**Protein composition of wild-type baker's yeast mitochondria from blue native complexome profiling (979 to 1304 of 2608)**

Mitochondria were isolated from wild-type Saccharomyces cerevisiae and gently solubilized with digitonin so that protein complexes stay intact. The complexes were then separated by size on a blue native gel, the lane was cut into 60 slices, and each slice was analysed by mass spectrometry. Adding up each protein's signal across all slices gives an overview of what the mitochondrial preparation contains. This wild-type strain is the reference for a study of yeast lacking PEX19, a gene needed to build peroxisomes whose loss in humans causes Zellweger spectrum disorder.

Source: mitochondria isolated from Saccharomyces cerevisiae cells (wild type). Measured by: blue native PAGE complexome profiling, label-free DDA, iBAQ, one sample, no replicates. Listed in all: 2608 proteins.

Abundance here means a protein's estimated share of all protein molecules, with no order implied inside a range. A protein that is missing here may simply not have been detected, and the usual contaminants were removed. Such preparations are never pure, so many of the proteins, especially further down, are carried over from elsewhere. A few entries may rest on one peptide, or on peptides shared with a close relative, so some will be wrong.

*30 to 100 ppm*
Gene,Accession,Protein
ACS1,Q01574,Acetyl-coenzyme A synthetase 1
ADE3,P07245,"C-1-tetrahydrofolate synthase, cytoplasmic"
AIM11,P87275,Altered inheritance of mitochondria protein 11
ARC18,Q05933,Actin-related protein 2/3 complex subunit 3
ARP2,P32381,Actin-related protein 2
ASN2,P49090,Asparagine synthetase [glutamine-hydrolyzing] 2
CDC48,P25694,Cell division control protein 48
COQ9,Q05779,"Ubiquinone biosynthesis protein COQ9, mitochondrial"
CUB1,Q08977,Cu(2+) suppressing and bleomycin sensitive protein 1
DAK1,P54838,Dihydroxyacetone kinase 1
DAP1,Q12091,Damage response protein 1
DED1,P06634,ATP-dependent RNA helicase DED1
ECM31,P38122,3-methyl-2-oxobutanoate hydroxymethyltransferase
ESS1,P22696,Peptidyl-prolyl cis-trans isomerase ESS1
GET1,P53192,Golgi to ER traffic protein 1
HIS5,P07172,Histidinol-phosphate aminotransferase
HTS1,P07263,"Histidine--tRNA ligase, mitochondrial"
IFM1,P25038,"Translation initiation factor IF-2, mitochondrial"
IRC22,P40006,Increased recombination centers protein 22
MEF2,P39677,"Ribosome-releasing factor 2, mitochondrial"
MMS2,P53152,Ubiquitin-conjugating enzyme variant MMS2
NAM2,P11325,"Leucine--tRNA ligase, mitochondrial"
NPT1,P39683,Nicotinate phosphoribosyltransferase
NYV1,Q12255,Vacuolar v-SNARE NYV1
OMA1,P36163,Mitochondrial metalloendopeptidase OMA1
ORM2,Q06144,Protein ORM2
PIS1,P06197,CDP-diacylglycerol--inositol 3-phosphatidyltransferase
PRE3,P38624,Proteasome subunit beta type-1
PRE7,P23724,Proteasome subunit beta type-6
PXP2,P47148,Peroxisomal protein 2
PYP1,P53981,Polyol phosphate phosphatase PYP1
REE1,P40893,Regulation of enolase protein 1
REX2,P54964,"Oligoribonuclease, mitochondrial"
RKI1,Q12189,Ribose-5-phosphate isomerase
RPL8B,P29453,Large ribosomal subunit protein eL8B
RVS161,P25343,Reduced viability upon starvation protein 161
SOP4,P39543,Protein SOP4
SPC3,Q12133,Signal peptidase complex subunit 3
SSZ1,P38788,Ribosome-associated complex subunit SSZ1
TDA10,P42938,Probable ATP-dependent kinase TDA10
TIF5,P38431,Eukaryotic translation initiation factor 5
UGA1,P17649,4-aminobutyrate aminotransferase
URA5,P13298,Orotate phosphoribosyltransferase 1
VRG4,P40107,GDP-mannose transporter 1
YBR096W,P38256,Probable thioesterase YBR096W
YDR286C,Q05530,Glutaredoxin-like protein YDR286C
YFR045W,P43617,Uncharacterized mitochondrial carrier YFR045W
YNL247W,P53852,Cysteine--tRNA ligase
YPR063C,Q12160,Uncharacterized protein YPR063C
YSA1,Q01976,ADP-ribose pyrophosphatase

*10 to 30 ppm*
Gene,Accession,Name
ADD66,P36040,Proteasome assembly chaperone 2
ADE1,P27616,Phosphoribosylaminoimidazole-succinocarboxamide synthase
ADE13,Q05911,Adenylosuccinate lyase
ADE57,P07244,"Bifunctional purine biosynthetic protein ADE5,7"
ADP1,P25371,Probable ATP-dependent permease
AEP1,P32493,"ATPase expression protein 1, mitochondrial"
AEP2,P22136,"ATPase expression protein 2, mitochondrial"
AIM2,P39721,Protein AIM2
AIM29,P36154,Altered inheritance rate of mitochondria protein 29
AIM7,Q12156,Protein AIM7
ALG12,P53730,"Dol-P-Man:Man(7)GlcNAc(2)-PP-Dol alpha-1,6-mannosyltransferase"
AMS1,P22855,Alpha-mannosidase
APD1,P38281,Actin patches distal protein 1
APQ12,P40532,Nuclear membrane organization protein APQ12
ARF3,P40994,ADP-ribosylation factor 3
ARG2,P40360,"Amino-acid acetyltransferase, mitochondrial"
ARO1,P08566,Pentafunctional AROM polypeptide
ARO10,Q06408,Transaminated amino acid decarboxylase
ASF1,P32447,Histone chaperone ASF1
ASN1,P49089,Asparagine synthetase [glutamine-hydrolyzing] 1
AST2,P39945,Protein AST2
ATG42,P38109,Vacuolar serine-type carboxypeptidase ATG42
ATG8,P38182,Autophagy-related protein 8
ATP23,P53722,Mitochondrial inner membrane protease ATP23
ATP25,Q03153,"ATPase synthesis protein 25, mitochondrial"
ATX1,P38636,Copper chaperone ATX1
AVT7,P40501,Vacuolar amino acid transporter 7
BBC1,P47068,Myosin tail region-interacting protein MTI1
BGL2,P15703,"Glucan 1,3-beta-glucosidase"
BOL3,P39724,BolA-like protein 3
BPT1,P14772,Bile pigment transporter 1
CAJ1,P39101,Protein CAJ1
CAP1,P28495,F-actin-capping protein subunit alpha
CAP2,P13517,F-actin-capping protein subunit beta
CAT5,P41735,"5-demethoxyubiquinone hydroxylase, mitochondrial"
CBP2,P03874,Cytochrome B pre-mRNA-processing protein 2
CDC10,P25342,Cell division control protein 10
CEM1,P39525,3-oxoacyl-[acyl-carrier-protein] synthase homolog
CLC1,P17891,Clathrin light chain
CMK2,P22517,Calcium/calmodulin-dependent protein kinase II
COQ3,P27680,"Ubiquinone biosynthesis O-methyltransferase, mitochondrial"
COT1,P32798,Vacuolar zinc transporter COT1
COX10,P21592,"Protoheme IX farnesyltransferase, mitochondrial"
COX18,P53239,"Cytochrome c oxidase assembly protein COX18, mitochondrial"
CPS1,P27614,Carboxypeptidase S
CRD1,Q07560,Cardiolipin synthase (CMP-forming)
CSC1,Q06538,Calcium permeable stress-gated cation channel 1
CYC2,P38909,Cytochrome c mitochondrial import factor CYC2
DAP2,P18962,Dipeptidyl aminopeptidase B
DCS1,Q06151,m7GpppX diphosphatase
DCW1,P36091,"Mannan endo-1,6-alpha-mannosidase DCW1"
DDP1,Q99321,Diphosphoinositol polyphosphate phosphohydrolase DDP1
DOG1,P38774,2-deoxyglucose-6-phosphate phosphatase 1
DPH5,P32469,Diphthine methyl ester synthase
DSD1,P53095,D-serine dehydratase
DTD1,Q07648,D-aminoacyl-tRNA deacylase
DUG2,P38149,Probable di- and tripeptidase DUG2
DYN2,Q02647,"Dynein light chain 1, cytoplasmic"
ECM15,P35195,UPF0045 protein ECM15
ECM4,P36156,Glutathione S-transferase omega-like 2
EMI1,Q04406,Early meiotic induction protein 1
EMP47,P43555,Protein EMP47
ERG12,P07277,Mevalonate kinase
ERG25,P53045,C-4 methylsterol oxidase ERG25
ERG4,P25340,Delta(24(24(1)))-sterol reductase ERG4
ERO1,Q03103,Endoplasmic oxidoreductin-1
ERP4,Q12450,Protein ERP4
ERV46,P39727,ER-derived vesicles protein ERV46
EUG1,P32474,Protein disulfide-isomerase EUG1
FAA4,P47912,Long-chain-fatty-acid--CoA ligase 4
FMN1,Q03778,Riboflavin kinase
FOL2,P51601,GTP cyclohydrolase 1
FRA1,Q07825,Putative Xaa-Pro aminopeptidase FRA1
FZO1,P38297,Mitofusin FZO1
GAA1,P39012,GPI transamidase component GAA1
GAB1,P41733,GPI transamidase component GAB1
GAP1,P19145,General amino-acid permease GAP1
GAS5,Q08193,"1,3-beta-glucanosyltransferase GAS5"
GCD11,P32481,Eukaryotic translation initiation factor 2 subunit gamma
GDH3,P39708,NADP-specific glutamate dehydrogenase 2
GET2,P40056,Golgi to ER traffic protein 2
GFA1,P14742,Glutamine--fructose-6-phosphate aminotransferase [isomerizing]
GIS2,P53849,Zinc finger protein GIS2
GLC3,P32775,"1,4-alpha-glucan-branching enzyme"
GLN1,P32288,Glutamine synthetase
GPC1,P48236,Glycerophosphocholine acyltransferase 1
GPD2,P41911,"Glycerol-3-phosphate dehydrogenase [NAD(+)] 2, mitochondrial"
GPI11,Q06636,Glycosylphosphatidylinositol anchor biosynthesis protein 11
GPP1,P41277,Glycerol-1-phosphate phosphohydrolase 1
GPX1,P36014,Glutathione peroxidase-like peroxiredoxin 1
GRX4,P32642,Monothiol glutaredoxin-4
GRX8,Q05926,Glutaredoxin-8
GTF1,P53260,"Glutamyl-tRNA(Gln) amidotransferase subunit F, mitochondrial"
GUA1,P38625,GMP synthase [glutamine-hydrolyzing]
GUP1,P53154,Membrane-bound O-acyltransferase GUP1
HAM1,P47119,Inosine triphosphate pyrophosphatase
HBS1,P32769,Elongation factor 1 alpha-like protein
HEM25,Q07534,Mitochondrial glycine transporter
HER2,Q03557,"Glutamyl-tRNA(Gln) amidotransferase subunit A, mitochondrial"
HIS1,P00498,ATP phosphoribosyltransferase
HIS4,P00815,Histidine biosynthesis trifunctional protein
HIS7,P33734,Imidazole glycerol phosphate synthase hisHF
HMX1,P32339,Heme-binding protein HMX1
HOC1,P47124,Putative glycosyltransferase HOC1
HOG1,P32485,Mitogen-activated protein kinase HOG1
HSP12,P22943,12 kDa heat shock protein
HSP30,P25619,30 kDa heat shock protein
HSP31,Q04432,Glutathione-independent glyoxalase HSP31
HST1,P53685,NAD-dependent protein deacetylase HST1
ILS1,P09436,"Isoleucine--tRNA ligase, cytoplasmic"
IMP2,P46972,Mitochondrial inner membrane protease subunit 2
IRC24,P40580,Benzil reductase ((S)-benzoin forming) IRC24
ISC1,P40015,Inositol phosphosphingolipids phospholipase C
ISM1,P48526,"Isoleucine--tRNA ligase, mitochondrial"
ISU2,Q12056,"Iron sulfur cluster assembly protein 2, mitochondrial"
KEG1,P43614,"Beta-1,6-glucan synthesis-associated protein KEG1"
KRE2,P27809,Glycolipid 2-alpha-mannosyltransferase
KTR1,P27810,"Alpha-1,2 mannosyltransferase KTR1"
KTR3,P38130,Probable mannosyltransferase KTR3
LAC1,P28496,Ceramide synthase LAC1
LHS1,P36016,Heat shock protein 70 homolog LHS1
LIA1,P47120,Deoxyhypusine hydroxylase
LIP2,Q06005,"Octanoyltransferase, mitochondrial"
LSB3,P43603,LAS seventeen-binding protein 3
LSO2,Q3E772,Protein LSO2
MCK1,P21965,Protein kinase MCK1
MCX1,P38323,"ATP-dependent clpX-like chaperone, mitochondrial"
MHO1,P47085,MEMO1 family protein MHO1
MIX14,Q04341,Mitochondrial intermembrane space cysteine motif-containing protein MIX14
MLC1,P53141,Myosin light chain 1
MME1,Q03829,Mitochondrial magnesium exporter 1
MNN10,P50108,"Probable alpha-1,6-mannosyltransferase MNN10"
MNN2,P38069,"Alpha-1,2-mannosyltransferase MNN2"
MPD1,Q12404,Protein disulfide-isomerase MPD1
MRS4,P23500,Mitochondrial RNA-splicing protein MRS4
MRX12,P47084,MIOREX complex component 12
MRX7,P53869,MIOREX complex component 7
MTF1,P14908,Mitochondrial transcription factor 1
MTO1,P53070,Mitochondrial translation optimization protein 1
NBR9,Q08954,Endonuclease NBR9
NDC1,P32500,Nucleoporin NDC1
NIP1,P32497,Eukaryotic translation initiation factor 3 subunit C
NNR1,P40165,NAD(P)H-hydrate epimerase
NSG1,P38837,Protein NSG1
NSG2,P53898,Protein NSG2
NUG1,P40010,Nuclear GTP-binding protein NUG1
OSM1,P21375,Fumarate reductase 2
OST6,Q03723,Dolichyl-diphosphooligosaccharide--protein glycosyltransferase subunit OST6
PCT1,P13259,Choline-phosphate cytidylyltransferase
PDX1,P16451,"Pyruvate dehydrogenase complex protein X component, mitochondrial"
PET112,P33893,"Glutamyl-tRNA(Gln) amidotransferase subunit B, mitochondrial"
PET117,Q02771,"Protein PET117, mitochondrial"
PET54,P10834,Protein PET54
PEX25,Q02969,Peroxisomal membrane protein PEX25
PKP1,P40530,"[Pyruvate dehydrogenase (acetyl-transferring)] kinase 1, mitochondrial"
PMT6,P42934,Dolichyl-phosphate-mannose--protein mannosyltransferase 6
PMT7,Q06644,Probable dolichyl-phosphate-mannose--protein mannosyltransferase 7
POM152,P39685,Nucleoporin POM152
PRB1,P09232,Cerevisin
PRD1,P25375,Saccharolysin
PRE2,P30656,Proteasome subunit beta type-5
PRE4,P30657,Proteasome subunit beta type-7
PRS3,P38689,Ribose-phosphate pyrophosphokinase 3
PTH2,P34222,Peptidyl-tRNA hydrolase 2
QNS1,P38795,Glutamine-dependent NAD(+) synthetase
RAD23,P32628,UV excision repair protein RAD23
RAS2,P01120,Ras-like protein 2
RBD2,Q12270,Rhomboid-type serine protease 2
RER1,P25560,Protein RER1
RIB4,P50861,"6,7-dimethyl-8-ribityllumazine synthase"
RLI1,Q03195,Translation initiation factor RLI1
RPB5,P20434,"DNA-directed RNA polymerases I, II, and III subunit RPABC1"
RPL24A,P04449,Large ribosomal subunit protein eL24A
RPL9A,P05738,Large ribosomal subunit protein uL6A
RPN10,P38886,26S proteasome regulatory subunit RPN10
RPN8,Q08723,26S proteasome regulatory subunit RPN8
RPS9A,O13516,Small ribosomal subunit protein uS4A
RSM22,P36056,"Ribosome assembly protein RSM22, mitochondrial"
RSP5,P39940,E3 ubiquitin-protein ligase RSP5
RTC3,P38804,Restriction of telomere capping protein 3
RTT103,Q05543,Regulator of Ty1 transposition protein 103
RVB1,Q03940,RuvB-like protein 1
RVB2,Q12464,RuvB-like protein 2
SAC6,P32599,Fimbrin
SAM1,P10659,S-adenosylmethionine synthase 1
SAM4,Q08985,Homocysteine S-methyltransferase 2
SCP160,P06105,Protein SCP160
SCS7,Q03529,Ceramide very long chain fatty acid hydroxylase SCS7
SDS23,P53172,Protein SDS23
SDS24,P38314,Protein SDS24
SEC12,P11655,Guanine nucleotide-exchange factor SEC12
SEC13,Q04491,Protein transport protein SEC13
SEC18,P18759,Vesicular-fusion protein SEC18
SEC23,P15303,Protein transport protein SEC23
SEC24,P40482,Protein transport protein SEC24
SED4,P25365,Putative guanine nucleotide-exchange factor SED4
SFM1,Q12314,Protein arginine N-methyltransferase SFM1
SHM2,P37291,"Serine hydroxymethyltransferase, cytosolic"
SKP1,P52286,Suppressor of kinetochore protein 1
SLM1,P40485,"Phosphatidylinositol 4,5-bisphosphate-binding protein SLM1"
SLM5,P25345,"Asparagine--tRNA ligase, mitochondrial"
SMF3,Q12078,Iron transporter SMF3
SNL1,P40548,HSP70 co-chaperone SNL1
SNZ1,Q03148,Pyridoxal 5'-phosphate synthase subunit SNZ1
SNZ2,P53824,Probable pyridoxal 5'-phosphate synthase subunit SNZ2
SOL2,P37262,6-phosphogluconolactonase-like protein 2
SPN1,Q06505,Transcription factor SPN1
SPO73,P40031,Sporulation-specific protein 73
SRP102,P36057,Signal recognition particle receptor subunit beta
SSA2,P10592,Heat shock protein SSA2
SSA4,P22202,Heat shock protein SSA4
SSM4,P40318,ERAD-associated E3 ubiquitin-protein ligase DOA10
STF2,P16965,ATPase-stabilizing factor 15 kDa protein
SUR2,P38992,Sphingolipid C4-hydroxylase SUR2
SUR7,P54003,Protein SUR7
SVF1,Q05515,Ceramide-binding protein SVF1
TCB1,Q12466,Tricalbin-1
TCB3,Q03640,Tricalbin-3
TCP1,P12612,T-complex protein 1 subunit alpha
THO1,P40040,Protein THO1
TIF35,Q04067,Eukaryotic translation initiation factor 3 subunit G
TIM18,Q08749,Mitochondrial import inner membrane translocase subunit TIM18
TMA10,Q06177,Translation machinery-associated protein 10
TOH1,P46992,"Probable circularly permuted 1,3-beta-glucanase YJL171C"
TOM71,P38825,Protein TOM71
TPD3,P31383,Protein phosphatase PP2A regulatory subunit A
TRP2,P00899,Anthranilate synthase component 1
TRP5,P00931,Tryptophan synthase
TUB1,P09733,Tubulin alpha-1 chain
TWF1,P53250,Twinfilin-1
TY1B-GR3,Q12316,Transposon Ty1-GR3 Gag-Pol polyprotein
TYS1,P36421,"Tyrosine--tRNA ligase, cytoplasmic"
UBC1,P21734,Ubiquitin-conjugating enzyme E2 1
UBC13,P52490,Ubiquitin-conjugating enzyme E2 13
UBC9,P50623,SUMO-conjugating enzyme UBC9
UBX2,Q04228,UBX domain-containing protein 2
UGA2,P38067,Succinate-semialdehyde dehydrogenase [NADP(+)]
UIP4,Q08926,ULP1-interacting protein 4
URA6,P15700,Uridylate kinase
URE2,P23202,Transcriptional regulator URE2
VNX1,P42839,Low affinity vacuolar monovalent cation/H(+) antiporter
VPS24,P36095,Vacuolar protein-sorting-associated protein 24
VPS68,Q12016,Vacuolar protein sorting-associated protein 68
VTC2,P43585,Vacuolar transporter chaperone complex subunit 2
XPT1,P47165,Xanthine phosphoribosyltransferase 1
YBR053C,P38235,Uncharacterized protein YBR053C
YBR241C,P38142,Probable metabolite transport protein YBR241C
YCK2,P23292,Casein kinase I homolog 2
YDL086W,Q07505,Putative carboxymethylenebutenolidase
YDL183C,P48569,Uncharacterized protein YDL183C
YER134C,P40081,Putative magnesium-dependent phosphatase YER134C
YER156C,P40093,MYG1 protein YER156C
YHR020W,P38708,Putative proline--tRNA ligase YHR020W
YIF1,P53845,Protein transport protein YIF1
YIL108W,P40483,Putative zinc metalloproteinase YIL108W
YIP1,P53039,Protein transport protein YIP1
YJL055W,P47044,LOG family protein YJL055W
YJL133C-A,Q3E7A3,Uncharacterized protein YJL133C-A
YKL091C,P33324,CRAL-TRIO domain-containing protein YKL091C
YLF2,P38746,Obg-like ATPase homolog
YLR001C,Q07895,FAS1 domain-containing protein YLR001C
YLR179C,Q06252,Uncharacterized protein YLR179C
YLR225C,Q05948,Uncharacterized SVF1-like protein YLR225C
YML079W,Q03629,Uncharacterized protein YML079W
YMR130W,Q04223,Uncharacterized protein YMR130W
YPC1,P38298,Alkaline ceramidase YPC1
YPD1,Q07688,Phosphorelay intermediate protein YPD1
YPL107W,Q02873,"UPF0651 protein YPL107W, mitochondrial"
YPL109C,Q02981,"ABC1 family protein YPL109C, mitochondrial"
YPR1,Q12458,Aldehyde reductase YPR1
YPR114W,Q06107,Uncharacterized TLC domain-containing protein YPR114W
YPT6,Q99260,GTP-binding protein YPT6
YSC83,P32792,UPF0744 protein YSC83
YVC1,Q12324,Calcium channel YVC1
ZTA1,P38230,Probable quinone oxidoreductase
ZUO1,P32527,Zuotin